Title: Rattus norvegicus Rsph9 Radial spoke head protein 9 homolog

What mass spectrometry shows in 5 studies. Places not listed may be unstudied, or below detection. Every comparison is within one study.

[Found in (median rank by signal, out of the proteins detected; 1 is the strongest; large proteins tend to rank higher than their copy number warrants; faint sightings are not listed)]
spermatids: rank 470 of 4200 (1 study)
spermatocytes: rank 600 of 4300 (1 study)
ependymal cells: rank 480 of 1100 (1 study)
bronchoalveolar lavage fluid: rank 590 of 1100 (1 study)
testis: rank 1600 of 5600 (1 study)
Sertoli cells: rank 2200 of 4400 (1 study)
lung: rank 3300 of 5100 (1 study)
neurointermediate lobe of pituitary: rank 4300 of 7800 (1 study)

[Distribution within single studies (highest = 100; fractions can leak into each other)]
testis 100, lung 30

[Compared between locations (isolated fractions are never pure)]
Rattus norvegicus | testis vs kidney | quantified only in testis (n=4)